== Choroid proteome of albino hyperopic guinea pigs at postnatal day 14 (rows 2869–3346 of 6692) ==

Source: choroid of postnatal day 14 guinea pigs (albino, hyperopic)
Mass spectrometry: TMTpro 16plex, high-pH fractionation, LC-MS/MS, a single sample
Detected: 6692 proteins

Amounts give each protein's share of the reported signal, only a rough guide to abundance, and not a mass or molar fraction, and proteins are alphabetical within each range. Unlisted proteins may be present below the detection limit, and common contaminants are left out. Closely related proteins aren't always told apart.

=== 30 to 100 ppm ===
A0A286XDX4 Ig-like domain-containing protein
A0A286XGX3 PDZ domain-containing protein
A0A286XJE0 Ig-like domain-containing protein
A0A286Y5U5 DH domain-containing protein
AASDHPPT ACPS domain-containing protein
AASS Uncharacterized protein
ABCB1-like Multidrug resistance protein 1-like protein
ABCB7 Uncharacterized protein
ABCF3 Uncharacterized protein
ABHD11 AB hydrolase-1 domain-containing protein
ABI3BP ABI family member 3 binding protein
ACSS2 Acetyl-coenzyme A synthetase
ADD2 Aldolase_II domain-containing protein
ADGRL2 Uncharacterized protein
ADI1 1,2-dihydroxy-3-keto-5-methylthiopentene dioxygenase
AGFG1 Arf-GAP domain-containing protein
AGO3 Uncharacterized protein
AGPAT5 PlsC domain-containing protein
AIF1L EF-hand domain-containing protein
Akap13 A-kinase anchoring protein 13
ALDH5A1 Succinate-semialdehyde dehydrogenase
ALG11 Uncharacterized protein
ANKHD1 ANK_REP_REGION domain-containing protein
ANKRD13A ANK_REP_REGION domain-containing protein
AP1S2 AP complex subunit sigma
APAF1 Apoptotic protease-activating factor 1
APOA2 Uncharacterized protein
Arf4 Uncharacterized protein
ARHGAP25 Uncharacterized protein
ARHGAP31 Rho-GAP domain-containing protein
ARID1A ARID domain-containing protein
ARL6IP1 Uncharacterized protein
ARMC6 Uncharacterized protein
ARMH3 DUF1741 domain-containing protein
ARMT1 DUF89 domain-containing protein
ARSD Sulfatase domain-containing protein
ASF1A Uncharacterized protein
ATAD3A AAA domain-containing protein
ATP5B ATP synthase subunit beta
ATXN10 Atx10homo_assoc domain-containing protein
BABAM2 BRISC and BRCA1 A complex member 2
BAX Uncharacterized protein
BCAT2 Branched-chain-amino-acid aminotransferase
BDH2 Uncharacterized protein
BLVRA Biliverdin reductase A
BRD4 Uncharacterized protein
BZW2 Basic leucine zipper and W2 domains 2
C11orf68 Uncharacterized protein
C18orf32 Uncharacterized protein
C1orf198 DUF4706 domain-containing protein
C1QBP Uncharacterized protein
C1S Uncharacterized protein
C2CD5 C2 domain-containing protein
CADM1 Cell adhesion molecule 1
CAP2 Adenylyl cyclase-associated protein
CARHSP1 CSD_1 domain-containing protein
CARNMT1 N2227 domain-containing protein
CASC4 Protein GOLM2
CASKIN2 Uncharacterized protein
CASQ2 Calsequestrin
CAV2 Caveolin
CCDC88A Coiled-coil domain containing 88A
CCNY CYCLIN domain-containing protein
CD276 Uncharacterized protein
CD2BP2 GYF domain-containing protein
Cdc40 WD_REPEATS_REGION domain-containing protein
CDC42EP1 CRIB domain-containing protein
CDH1 Uncharacterized protein
CDH2 Cadherin 2
CDK5 Protein kinase domain-containing protein
CGGBP1 Uncharacterized protein
CHMP1A Uncharacterized protein
CHMP6 Uncharacterized protein
Cln5 Uncharacterized protein
CLPTM1 Uncharacterized protein
COG4 Cog4 domain-containing protein
COG7 Uncharacterized protein
COMMD8 COMM domain-containing protein
COMMD9 COMM domain-containing protein
COX7C Uncharacterized protein
CPXM1 F5/8 type C domain-containing protein
CRBN Uncharacterized protein
CREB1 Uncharacterized protein
CRNKL1 Uncharacterized protein
CRTAC1 EGF_CA domain-containing protein
Crygb GammaB-crystallin
CSTF1 WD_REPEATS_REGION domain-containing protein
CTCF CCCTC-binding factor
Cwc27 PPIase cyclophilin-type domain-containing protein
CYB5A Cytochrome b5 heme-binding domain-containing protein
CYBB FAD-binding FR-type domain-containing protein
CYBC1 Uncharacterized protein
CYBRD1 Cytochrome b561 domain-containing protein
CYP4V2 Cytochrome P450 family 4 subfamily V member 2
CYTH1 Uncharacterized protein
DAP3 Uncharacterized protein
DAZAP1 Uncharacterized protein
DCTN5 Uncharacterized protein
DCTN6 Uncharacterized protein
DDX18 RNA helicase
DDX58 RNA helicase
DFFA CIDE-N domain-containing protein
DHX29 ATP-dependent RNA helicase DHX29
DKK3 Uncharacterized protein
DNAJB2 J domain-containing protein
DNMT3A Uncharacterized protein
DOCK2 Uncharacterized protein
DPM1 Dolichol-phosphate mannosyltransferase subunit 1
DPP7 Uncharacterized protein
DPT Uncharacterized protein
DTNA Dystrobrevin
DYNLL2 Dynein light chain
DYNLT3 Uncharacterized protein
EEF1A2 Elongation factor 1-alpha
EHBP1 Uncharacterized protein
Ehbp1l1 Uncharacterized protein
EIF1B SUI1 domain-containing protein
EIF2B1 Uncharacterized protein
EIF2B5 W2 domain-containing protein
EIF6 Eukaryotic translation initiation factor 6
ELOA Uncharacterized protein
ELP1 Elongator complex protein 1
EMC2 TPR_REGION domain-containing protein
EMC3 ER membrane protein complex subunit 3
ENOPH1 Enolase-phosphatase E1
EPB41L5 FERM domain-containing protein
EPN3 ENTH domain-containing protein
EVL WH1 domain-containing protein
EWSR1 RRM domain-containing protein
FAM107A Uncharacterized protein
FAM45A UDENN domain-containing protein
FAM50A Uncharacterized protein
FAM91A1 Uncharacterized protein
FBXO6 Uncharacterized protein
FDX1 2Fe-2S ferredoxin-type domain-containing protein
FHL3 Uncharacterized protein
FKBP11 Peptidylprolyl isomerase
Fkbp15 Peptidylprolyl isomerase
FMO1 Dimethylaniline monooxygenase
FOCAD DUF3730 domain-containing protein
FRY Uncharacterized protein
FYTTD1 Uncharacterized protein
GABPA Uncharacterized protein
GALE NAD(P)-bd_dom domain-containing protein
GALNT1 Polypeptide N-acetylgalactosaminyltransferase
GFRA1 GDNF family receptor alpha
GGA1 Uncharacterized protein
GGCX HTTM domain-containing protein
GIGYF2 GYF domain-containing protein
Gja1 Gap junction protein
GLB1L Glyco_hydro_35 domain-containing protein
GNG2 Guanine nucleotide-binding protein subunit gamma
GNL1 CP-type G domain-containing protein
GOLGA7 Erf4 domain-containing protein
GOSR1 Golgi SNAP receptor complex member 1
GPC1 Uncharacterized protein
GPC3 Uncharacterized protein
GPM6A Uncharacterized protein
GPX7 Glutathione peroxidase
GRK2 G protein-coupled receptor kinase
GUCY1A2 Guanylate cyclase domain-containing protein
H0UUV7 Dolichyl-diphosphooligosaccharide--protein glycosyltransferase subunit DAD1
H0UZ42 CEP170 C-terminal domain-containing protein
H0V0R9 Transglutaminase C-terminal domain-containing protein
H0V4N6 protein-tyrosine-phosphatase
H0VF19 Death-associated protein 1
H0VZC1 UBIQUITIN_CONJUGAT_2 domain-containing protein
H0W3L7 Adaptin_N domain-containing protein
HDDC3 HD domain-containing protein
HEXIM1 HEXIM P-TEFb complex subunit 1
HIP1R Uncharacterized protein
HMOX2 Uncharacterized protein
HSD17B11 Uncharacterized protein
IFI35 Uncharacterized protein
Igbp1 Uncharacterized protein
IGFBP4 Insulin like growth factor binding protein 4
IGFBP5 Uncharacterized protein
IKBKG CCHC NOA-type domain-containing protein
IL6ST Interleukin 6 signal transducer
IMPDH1 Inosine-5'-monophosphate dehydrogenase
INSR Tyrosine-protein kinase receptor
ISOC2 Isochorismatase domain-containing protein
Isy1 Uncharacterized protein
ITPK1 ATP-grasp domain-containing protein
IWS1 TFIIS N-terminal domain-containing protein
Kcnj13 Uncharacterized protein
KIRREL1 Uncharacterized protein
KLHL41 BTB domain-containing protein
KPNA4 Importin subunit alpha
LAMTOR2 Robl_LC7 domain-containing protein
LARS2 Uncharacterized protein
LBP Uncharacterized protein
LGALSL Galectin
LIMD1 Uncharacterized protein
LNPK zinc_ribbon_10 domain-containing protein
LOC100715229 N-acetyltransferase domain-containing protein
LOC100717203 Ferritin
LOC100717716 Sulfatase domain-containing protein
LOC100718133 Ig-like domain-containing protein
LOC100721198 Cell cycle control protein
LOC100724525 Alpha-amylase
LOC100726034 Magnesium-dependent phosphatase 1
LOC100732369 IF rod domain-containing protein
LOXL1 Uncharacterized protein
LRRC1 Uncharacterized protein
LRRC40 Uncharacterized protein
LRRFIP2 Uncharacterized protein
LSM2 U6 snRNA-associated Sm-like protein LSm2
LSM3 U6 snRNA-associated Sm-like protein LSm3
LTBP2 Uncharacterized protein
LYPLAL1 Abhydrolase_2 domain-containing protein
MAD1L1 Uncharacterized protein
MAN2A1 Alpha-mannosidase
MAN2B2 Alpha-mannosidase
MAN2C1 Alpha-mann_mid domain-containing protein
MANF Uncharacterized protein
MAP2K6 Protein kinase domain-containing protein
MAPK14 Mitogen-activated protein kinase
MAPK9 Mitogen-activated protein kinase
Mapt Microtubule-associated protein
MAVS CARD_2 domain-containing protein
MBD3 MBD domain-containing protein
Mbp Uncharacterized protein
MCC Uncharacterized protein
MCFD2 Uncharacterized protein
MCM3 DNA helicase
MCM5 DNA helicase
MCM7 DNA replication licensing factor MCM7
MCMBP Uncharacterized protein
MEMO1 Mediator of cell motility 1
MEPCE Bin3-type SAM domain-containing protein
MFAP2 ShKT domain-containing protein
MFAP3L Ig-like domain-containing protein
MFRP Uncharacterized protein
MGST2 Uncharacterized protein
MINDY2 MINDY_DUB domain-containing protein
MLYCD Uncharacterized protein
MOB1B MOB kinase activator 1B
MOSPD1 MSP domain-containing protein
MOSPD2 Uncharacterized protein
MSRB2 Peptide-methionine (R)-S-oxide reductase
MTHFR Methylenetetrahydrofolate reductase
MTMR2 Uncharacterized protein
MTMR6 Myotubularin phosphatase domain-containing protein
MTMR9 Myotubularin phosphatase domain-containing protein
MTX2 Uncharacterized protein
MVK Mevalonate kinase
MYCBP2 Uncharacterized protein
MYL2 Uncharacterized protein
MYOC Olfactomedin-like domain-containing protein
NAA10 N-acetyltransferase domain-containing protein
NAAA N-acylethanolamine-hydrolyzing acid amidase
NAALADL2 Uncharacterized protein
NAE1 Uncharacterized protein
NCBP2 Nuclear cap-binding protein subunit 2
NDE1 NUDE_C domain-containing protein
NDUFA13 Uncharacterized protein
NDUFA5 Uncharacterized protein
NDUFA6 NADH dehydrogenase [ubiquinone] 1 alpha subcomplex subunit 6
NDUFAB1 Acyl carrier protein
NDUFB3 Uncharacterized protein
NDUFS8 Uncharacterized protein
NEGR1 Uncharacterized protein
NEK6 Protein kinase domain-containing protein
NEK7 NIMA related kinase 7
NEMF Uncharacterized protein
NLN Peptidase_M3 domain-containing protein
NME4 Nucleoside diphosphate kinase
NOSTRIN Uncharacterized protein
NPR2 Guanylate cyclase
NTM Uncharacterized protein
NUDT2 Nudix hydrolase domain-containing protein
NUDT9 Nudix hydrolase domain-containing protein
NUFIP2 Uncharacterized protein
NUP37 WD_REPEATS_REGION domain-containing protein
Nup43 WD_REPEATS_REGION domain-containing protein
NUP88 Uncharacterized protein
NXN Thioredoxin domain-containing protein
OAS1 25A_SYNTH_3 domain-containing protein
OAS3 2'-5'-oligoadenylate synthetase 3
OMD LRRNT domain-containing protein
PAFAH2 Platelet-activating factor acetylhydrolase
Paip1 MIF4G domain-containing protein
PALM2 Paralemmin 2
PANK4 Pantothenate kinase 4
PAPOLA Poly(A) polymerase alpha
PARP12 Uncharacterized protein
PAWR Pro-apoptotic WT1 regulator
PCK2 Uncharacterized protein
PDCL3 Phosducin domain-containing protein
PDE1C Phosphodiesterase
PDE3A Phosphodiesterase
PDE6A Phosphodiesterase
PDGFRA Platelet-derived growth factor receptor alpha
PDK1 Protein-serine/threonine kinase
PDXP Uncharacterized protein
PELO Protein pelota homolog
PHACTR2 Phosphatase and actin regulator
PHF6 Uncharacterized protein
Phyhd1 Uncharacterized protein
PIGT Uncharacterized protein
PIK3R1 Uncharacterized protein
PIP4K2A PIPK domain-containing protein
PLXND1 Sema domain-containing protein
PNPLA6 Patatin like phospholipase domain containing 6
POLDIP3 RRM domain-containing protein
PON3 Uncharacterized protein
PPCS Uncharacterized protein
PPIF Peptidyl-prolyl cis-trans isomerase
PPM1B PPM-type phosphatase domain-containing protein
PPME1 Protein phosphatase methylesterase 1
PPP1CC Serine/threonine-protein phosphatase
PPP1R12C Protein phosphatase 1 regulatory subunit
PPP1R18 Uncharacterized protein
PPP2R5C Serine/threonine-protein phosphatase 2A 56 kDa regulatory subunit
PPP3CB Serine/threonine-protein phosphatase
PPP3R1 Protein phosphatase 3 regulatory subunit B, alpha
PPP4C Serine/threonine-protein phosphatase
PPP4R1 WRNPLPNID domain-containing protein
PPP4R3A Protein phosphatase 4 regulatory subunit 3A
PPWD1 Uncharacterized protein
PREPL Uncharacterized protein
PRKACB Uncharacterized protein
PRKCB Protein kinase C
PRMT7 Protein arginine N-methyltransferase
PRPH2 Uncharacterized protein
PRPSAP1 Pribosyltran_N domain-containing protein
PRXL2B Uncharacterized protein
Psmd9 PDZ domain-containing protein
PTEN Phosphatidylinositol 3,4,5-trisphosphate 3-phosphatase and dual-specificity protein phosphatase PTEN
PTMS Parathymosin
PTPN1 Tyrosine-protein phosphatase non-receptor type
RAB27B Uncharacterized protein
RAB28 Uncharacterized protein
RABGAP1L Uncharacterized protein
RAP1A Uncharacterized protein
RAP2C Uncharacterized protein
RASSF8 Ras-associating domain-containing protein
RBKS Ribokinase
RBM26 RNA binding motif protein 26
RBM47 Uncharacterized protein
RBM8A RNA-binding protein 8A
RDH12 Uncharacterized protein
RDH14 Uncharacterized protein
REEP5 Receptor expression-enhancing protein
REXO2 Exonuclease domain-containing protein
RHBDF1 Rhomboid domain-containing protein
RIC8A Uncharacterized protein
RIPK1 Uncharacterized protein
RNPS1 RRM domain-containing protein
Rplp1 Uncharacterized protein
RPRD1A CID domain-containing protein
RPS23 Uncharacterized protein
RPTOR WD_REPEATS_REGION domain-containing protein
Rtn1 Reticulon
RWDD1 RWD domain-containing protein
SAMHD1 Uncharacterized protein
SAR1B Uncharacterized protein
SAT2 N-acetyltransferase domain-containing protein
SCAI Uncharacterized protein
SCAMP3 Secretory carrier-associated membrane protein
SCN4B Sodium voltage-gated channel beta subunit 4
SDC4 Syndecan
Selenop SelP_N domain-containing protein
SEPHS1 Uncharacterized protein
SF3B6 RRM domain-containing protein
SGCD Uncharacterized protein
SGCE CADG domain-containing protein
SH3BGRL SH3 domain-binding glutamic acid-rich-like protein 1
SH3GLB2 Uncharacterized protein
SLC12A4 Uncharacterized protein
SLC12A7 Uncharacterized protein
SLC22A8 MFS domain-containing protein
SLC23A2 Uncharacterized protein
SLC2A13 MFS domain-containing protein
SLC38A10 Aa_trans domain-containing protein
SLC4A5 Anion exchange protein
SLC6A9 Transporter
Slc8a1 J domain-containing protein
SMAD4 Mothers against decapentaplegic homolog
SMARCB1 SWI/SNF-related matrix-associated actin-dependent regulator of chromatin subfamily B member 1
SMARCD2 SWI/SNF related, matrix associated, actin dependent regulator of chromatin, subfamily d, member 2
SMPD2 Endo/exonuclease/phosphatase domain-containing protein
SMTN Calponin-homology (CH) domain-containing protein
SMYD5 SET domain-containing protein
SNF8 Vacuolar-sorting protein SNF8
SNRPB2 Uncharacterized protein
SNRPC U1 small nuclear ribonucleoprotein C
SNX3 Sorting nexin 3
SNX30 PX domain-containing protein
SNX7 PX domain-containing protein
SORT1 Sortilin
SPCS1 Uncharacterized protein
SPG21 AB hydrolase-1 domain-containing protein
SPON1 Uncharacterized protein
SRBD1 S1 motif domain-containing protein
SRPK2 Protein kinase domain-containing protein
SRSF10 RRM domain-containing protein
SSBP1 Uncharacterized protein
SSR3 Uncharacterized protein
SSSCA1 Zinc ribbon domain containing 2
STAG2 Stromal antigen 2
STAM2 Uncharacterized protein
STX2 t-SNARE coiled-coil homology domain-containing protein
STX4 t-SNARE coiled-coil homology domain-containing protein
STX5 t-SNARE coiled-coil homology domain-containing protein
Sumo1 Small ubiquitin-related modifier
SWS1 Violet-sensitive visual pigment
SYP MARVEL domain-containing protein
SYTL4 Uncharacterized protein
TAGLN3 Transgelin
TANC1 Tetratricopeptide repeat, ankyrin repeat and coiled-coil containing 1
TAPBP TAP binding protein
TAX1BP3 Tax1-binding protein 3
TBC1D15 Rab-GAP TBC domain-containing protein
TBK1 Protein kinase domain-containing protein
TCAF1 Peptidase M60 domain-containing protein
TEK Uncharacterized protein
TERF2 HTH myb-type domain-containing protein
THOC1 Death domain-containing protein
THOC5 Uncharacterized protein
THOC7 Uncharacterized protein
THSD7A Thrombospondin type 1 domain containing 7A
Thy-1 Thy-1 protein
TIMM9 zf-Tim10_DDP domain-containing protein
TMBIM1 Uncharacterized protein
TMEM120A Uncharacterized protein
TMEM201 Uncharacterized protein
TNNI1 Uncharacterized protein
TNPO2 Importin N-terminal domain-containing protein
TOMM22 Uncharacterized protein
Tomm5 Uncharacterized protein
TRAPPC12 TPR_REGION domain-containing protein
TRAPPC13 Uncharacterized protein
TRAPPC3 Trafficking protein particle complex subunit
TRAPPC4 Uncharacterized protein
TRMT112 Uncharacterized protein
TRMT5 tRNA (guanine(37)-N1)-methyltransferase
TRNT1 Uncharacterized protein
TSC22D3 Uncharacterized protein
TSNAX Uncharacterized protein
TSPAN9 Tetraspanin
TTC1 TPR_REGION domain-containing protein
TUBB3 Tubulin beta chain
TUBGCP3 Gamma-tubulin complex component
TXN2 Thioredoxin domain-containing protein
TYR Uncharacterized protein
UBA3 Ubiquitin like modifier activating enzyme 3
UBE2H UBIQUITIN_CONJUGAT_2 domain-containing protein
UBE3C HECT domain-containing protein
UBXN6 UBX domain-containing protein
UQCRQ Uncharacterized protein
VAMP3 V-SNARE coiled-coil homology domain-containing protein
VAMP8 V-SNARE coiled-coil homology domain-containing protein
VPS41 Vacuolar protein sorting-associated protein 41 homolog
Vps4a Uncharacterized protein
VPS8 VPS8, CORVET complex subunit
VWA8 VWFA domain-containing protein
WDFY3 Uncharacterized protein
WDR12 Ribosome biogenesis protein WDR12
WDR7 Uncharacterized protein
WFIKKN2 Uncharacterized protein
WLS Uncharacterized protein
WRNIP1 AAA domain-containing protein
XPC Uncharacterized protein
XRCC4 Uncharacterized protein
YB1 Y-box binding protein 1
Yy1 Uncharacterized protein
ZADH2 PKS_ER domain-containing protein
ZBTB20 Uncharacterized protein
ZC3H14 Uncharacterized protein
ZC3H4 Zinc finger CCCH-type containing 4
ZC3HC1 Uncharacterized protein
ZDHHC5 Palmitoyltransferase
ZMPSTE24 CAAX prenyl protease
ZNF326 Uncharacterized protein
ZW10 Uncharacterized protein
ZYX Zyxin